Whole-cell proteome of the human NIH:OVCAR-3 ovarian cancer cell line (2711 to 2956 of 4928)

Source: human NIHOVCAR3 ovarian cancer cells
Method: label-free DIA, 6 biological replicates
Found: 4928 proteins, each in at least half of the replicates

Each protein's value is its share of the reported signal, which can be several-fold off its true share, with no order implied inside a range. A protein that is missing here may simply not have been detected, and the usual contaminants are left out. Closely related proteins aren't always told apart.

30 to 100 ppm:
gene_name	protein
ABI1	Abl interactor 1
ACADSB	Short/branched chain specific acyl-CoA dehydrogenase, mitochondrial
ACAP2	Arf-GAP with coiled-coil, ANK repeat and PH domain-containing protein 2
ACP2	Lysosomal acid phosphatase
ACSS1	Acetyl-coenzyme A synthetase 2-like, mitochondrial
ADI1	Acireductone dioxygenase
AHCTF1	Protein ELYS
AK6	Adenylate kinase isoenzyme 6
ALDH5A1	Succinate-semialdehyde dehydrogenase, mitochondrial
ANKRD28	Serine/threonine-protein phosphatase 6 regulatory ankyrin repeat subunit A
APOOL	MICOS complex subunit MIC27
ARMCX3	Armadillo repeat-containing X-linked protein 3
AS3MT	Arsenite methyltransferase
ASCC2	Activating signal cointegrator 1 complex subunit 2
ASCC3	Activating signal cointegrator 1 complex subunit 3
ATP6V1D	V-type proton ATPase subunit D
BAG3	BAG family molecular chaperone regulator 3
BAX	Apoptosis regulator BAX
BCAS2	Pre-mRNA-splicing factor SPF27
BDH2	Dehydrogenase/reductase SDR family member 6
C1orf52	UPF0690 protein C1orf52
C4A/C4B	Complement C4-A
CARM1	Histone-arginine methyltransferase CARM1
CARS2	Probable cysteine--tRNA ligase, mitochondrial
CCDC134	Coiled-coil domain-containing protein 134
CCDC25	Coiled-coil domain-containing protein 25
CCDC51	Mitochondrial potassium channel
CCDC93	Coiled-coil domain-containing protein 93
CD2BP2	CD2 antigen cytoplasmic tail-binding protein 2
CDC40	Pre-mRNA-processing factor 17
CDKN2AIPNL	CDKN2AIP N-terminal-like protein
CHAMP1	Chromosome alignment-maintaining phosphoprotein 1
CHLSN	Protein cholesin
CHP1	Calcineurin B homologous protein 1
CIAO2B	Cytosolic iron-sulfur assembly component 2B
CISD1	CDGSH iron-sulfur domain-containing protein 1
CMSS1	Protein CMSS1
CMTR1	Cap-specific mRNA (nucleoside-2'-O-)-methyltransferase 1
COA6	Cytochrome c oxidase assembly factor 6 homolog
COMMD4	COMM domain-containing protein 4
COX15	Heme A synthase COX15
CRNKL1	Crooked neck-like protein 1
CYB5R4	Cytochrome b5 reductase 4
DCAKD	Dephospho-CoA kinase domain-containing protein
DDX49	Probable ATP-dependent RNA helicase DDX49
DDX55	ATP-dependent RNA helicase DDX55
DERA	Deoxyribose-phosphate aldolase
DHX33	ATP-dependent RNA helicase DHX33
DHX57	Putative ATP-dependent RNA helicase DHX57
DIS3	Exosome complex exonuclease RRP44
DIS3L2	DIS3-like exonuclease 2
DNAH8	Dynein axonemal heavy chain 8
DNAJB12	DnaJ homolog subfamily B member 12
DNAJC10	DnaJ homolog subfamily C member 10
DPF2	Zinc finger protein ubi-d4
DPM3	Dolichol-phosphate mannosyltransferase subunit 3
DSC2	Desmocollin-2
DUSP12	Dual specificity protein phosphatase 12
EED	Polycomb protein EED
EFHD1	EF-hand domain-containing protein D1
ELOC	Elongin-C
ELP1	Elongator complex protein 1
EPB41L2	Band 4.1-like protein 2
EPS15L1	Epidermal growth factor receptor substrate 15-like 1
ERCC6L	DNA excision repair protein ERCC-6-like
ERGIC2	Endoplasmic reticulum-Golgi intermediate compartment protein 2
EXOC3	Exocyst complex component 3
EXOSC2	Exosome complex component RRP4
EXTL2	Exostosin-like 2
FAM20B	Glycosaminoglycan xylosylkinase
FBN2	Fibrillin-2
FLOT1	Flotillin-1
FNBP1L	Formin-binding protein 1-like
GET4	Golgi to ER traffic protein 4 homolog
GGPS1	Geranylgeranyl pyrophosphate synthase
GINS4	DNA replication complex GINS protein SLD5
GLA	Alpha-galactosidase A
GLG1	Golgi apparatus protein 1
GLMN	Glomulin
GNA11	Guanine nucleotide-binding protein subunit alpha-11
GOLGA3	Golgin subfamily A member 3
GORASP2	Golgi reassembly-stacking protein 2
GPN1	GPN-loop GTPase 1
GRWD1	Glutamate-rich WD repeat-containing protein 1
HCLS1	Hematopoietic lineage cell-specific protein
HDHD2	Haloacid dehalogenase-like hydrolase domain-containing protein 2
HID1	Protein HID1
HIKESHI	Protein Hikeshi
HSBP1	Heat shock factor-binding protein 1
HSP90AB4P	Putative heat shock protein HSP 90-beta 4
IDH3B	Isocitrate dehydrogenase [NAD] subunit beta, mitochondrial
IGFBP2	Insulin-like growth factor-binding protein 2
ILK	Scaffold protein ILK
IMP4	U3 small nucleolar ribonucleoprotein protein IMP4
IQGAP2	Ras GTPase-activating-like protein IQGAP2
ITSN1	Intersectin-1
KEAP1	Kelch-like ECH-associated protein 1
KIAA1217	Sickle tail protein homolog
KIF16B	Kinesin-like protein KIF16B
KIF1C/KIF1B/KIF1A	Kinesin-like protein KIF1C
KNTC1	Kinetochore-associated protein 1
L2HGDH	L-2-hydroxyglutarate dehydrogenase, mitochondrial
LARP4	La-related protein 4
LARP4B	La-related protein 4B
LARS2	Leucine--tRNA ligase, mitochondrial
LCLAT1	Lysocardiolipin acyltransferase 1
LEO1	RNA polymerase-associated protein LEO1
LIG3	DNA ligase 3
LLGL2	LLGL scribble cell polarity complex component 2
LLPH	Protein LLP homolog
LSM4	U6 snRNA-associated Sm-like protein LSm4
LYRM7	Complex III assembly factor LYRM7
MAGED2	Melanoma-associated antigen D2
MAN2A1	Alpha-mannosidase 2
MAP1S	Microtubule-associated protein 1S
MAP2K4	Dual specificity mitogen-activated protein kinase kinase 4
MBD3	Methyl-CpG-binding domain protein 3
MCCC1	Methylcrotonoyl-CoA carboxylase subunit alpha, mitochondrial
MCFD2	Multiple coagulation factor deficiency protein 2
MCRIP1	Mapk-regulated corepressor-interacting protein 1
MECP2	Methyl-CpG-binding protein 2
MED29	Mediator of RNA polymerase II transcription subunit 29
MEST	Mesoderm-specific transcript homolog protein
METTL1	tRNA (guanine-N(7)-)-methyltransferase
MIER1	Mesoderm induction early response protein 1
MMUT	Methylmalonyl-CoA mutase, mitochondrial
MOCS3	Adenylyltransferase and sulfurtransferase MOCS3
MRPL15	Large ribosomal subunit protein uL15m
MRPL2	Large ribosomal subunit protein uL2m
MRPL39	Large ribosomal subunit protein mL39
MSI2	RNA-binding protein Musashi homolog 2
MTX2	Metaxin-2
NACC1	Nucleus accumbens-associated protein 1
NCAPD2	Condensin complex subunit 1
NDC80	Kinetochore protein NDC80 homolog
NDUFA11	NADH dehydrogenase [ubiquinone] 1 alpha subcomplex subunit 11
NDUFA8	NADH dehydrogenase [ubiquinone] 1 alpha subcomplex subunit 8
NDUFAB1	Acyl carrier protein, mitochondrial
NIFK	MKI67 FHA domain-interacting nucleolar phosphoprotein
NIT1	Deaminated glutathione amidase
NOA1	Nitric oxide-associated protein 1
NOS1	Nitric oxide synthase 1
NPTN	Neuroplastin
NUP43	Nucleoporin Nup43
NUP54	Nucleoporin p54
NUP62	Nuclear pore glycoprotein p62
NUSAP1	Nucleolar and spindle-associated protein 1
OCLN	Occludin
OGFR	Opioid growth factor receptor
OSBP2	Oxysterol-binding protein 2
OSBPL11	Oxysterol-binding protein-related protein 11
OTULIN	Ubiquitin thioesterase otulin
PALS1	Protein PALS1
PDHX	Pyruvate dehydrogenase protein X component, mitochondrial
PDXP	Chronophin
PFKFB2	6-phosphofructo-2-kinase/fructose-2,6-bisphosphatase 2
PFKP	ATP-dependent 6-phosphofructokinase, platelet type
PGGT1B	Geranylgeranyl transferase type-1 subunit beta
PHYKPL	5-phosphohydroxy-L-lysine phospho-lyase
PIGU	GPI-anchor transamidase component PIGU
PLGRKT	Plasminogen receptor (KT)
PM20D2	Xaa-Arg dipeptidase
POGLUT1	Protein O-glucosyltransferase 1
POGZ	Pogo transposable element with ZNF domain
PPM1A	Protein phosphatase 1A
PPOX	Protoporphyrinogen oxidase
PPP6R1	Serine/threonine-protein phosphatase 6 regulatory subunit 1
PREB	Guanine nucleotide-exchange factor SEC12
PRKAA2/PRKAA1	5'-AMP-activated protein kinase catalytic subunit alpha-2
PRPSAP2	Phosphoribosyl pyrophosphate synthase-associated protein 2
PURB	Transcriptional regulator protein Pur-beta
QPRT	Nicotinate-nucleotide pyrophosphorylase [carboxylating]
RAB1B	Ras-related protein Rab-1B
RABAC1	Prenylated Rab acceptor protein 1
RABEPK	Rab9 effector protein with kelch motifs
RABGGTA	Geranylgeranyl transferase type-2 subunit alpha
RABGGTB	Geranylgeranyl transferase type-2 subunit beta
RALA	Ras-related protein Ral-A
RBM26	RNA-binding protein 26
RBM27	RNA-binding protein 27
RBP1	Retinol-binding protein 1
RIOX1	Ribosomal oxygenase 1
RMDN1	Regulator of microtubule dynamics protein 1
RNF213	E3 ubiquitin-protein ligase RNF213
ROCK1	Rho-associated protein kinase 1
RWDD4	RWD domain-containing protein 4
SAR1B	Small COPII coat GTPase SAR1B
SBNO1	Protein strawberry notch homolog 1
SCAF8	SR-related and CTD-associated factor 8
SCAMP1	Secretory carrier-associated membrane protein 1
SCARB2	Lysosome membrane protein 2
SDF2L1	Stromal cell-derived factor 2-like protein 1
SDSL	Serine dehydratase-like
SEC24B	Protein transport protein Sec24B
SEPHS1	Selenide, water dikinase 1
SF3B4	Splicing factor 3B subunit 4
SKIC3	Superkiller complex protein 3
SLC44A2	Choline transporter-like protein 2
SLC4A1AP	Kanadaptin
SMAP1	Stromal membrane-associated protein 1
SMARCA2/SMARCA4	SWI/SNF-related matrix-associated actin-dependent regulator of chromatin subfamily A member 2
SMARCC1	SWI/SNF complex subunit SMARCC1
SMPD4	Sphingomyelin phosphodiesterase 4
SNTB1	Beta-1-syntrophin
SNX9	Sorting nexin-9
SPART	Spartin
SPRYD4	SPRY domain-containing protein 4
SRA1	Steroid receptor RNA activator 1
SRGAP2	SLIT-ROBO Rho GTPase-activating protein 2
SRPK2	SRSF protein kinase 2
STAM2	Signal transducing adapter molecule 2
STAMBP	STAM-binding protein
STAU2	Double-stranded RNA-binding protein Staufen homolog 2
STRN3	Striatin-3
STRN4	Striatin-4
STUB1	E3 ubiquitin-protein ligase CHIP
STXBP3	Syntaxin-binding protein 3
SVIP	Small VCP/p97-interacting protein
TBC1D5	TBC1 domain family member 5
TFB2M	Dimethyladenosine transferase 2, mitochondrial
TGOLN2	Trans-Golgi network integral membrane protein 2
THG1L	Probable tRNA(His) guanylyltransferase
THOC5	THO complex subunit 5
TMCC3	Transmembrane and coiled-coil domain protein 3
TMEM126A	Transmembrane protein 126A
TMEM263	Transmembrane protein 263
TMEM87A	Transmembrane protein 87A
TOM1L1	TOM1-like protein 1
TOM1L2	TOM1-like protein 2
TOR1A	Torsin-1A
TP53BP2	Apoptosis-stimulating of p53 protein 2
TRIP4	Activating signal cointegrator 1
TTC9C	Tetratricopeptide repeat protein 9C
TTI1	TELO2-interacting protein 1 homolog
TXLNA	Alpha-taxilin
TXLNG	Gamma-taxilin
TXNDC9	Thioredoxin domain-containing protein 9
U2AF1	Splicing factor U2AF 35 kDa subunit
UBL4A	Ubiquitin-like protein 4A
USP15	Ubiquitin carboxyl-terminal hydrolase 15
UTP14A	U3 small nucleolar RNA-associated protein 14 homolog A
UTP6	U3 small nucleolar RNA-associated protein 6 homolog
VPS39	Vam6/Vps39-like protein
VPS4B	Vacuolar protein sorting-associated protein 4B
WWTR1	WW domain-containing transcription regulator protein 1
XXYLT1	Xyloside xylosyltransferase 1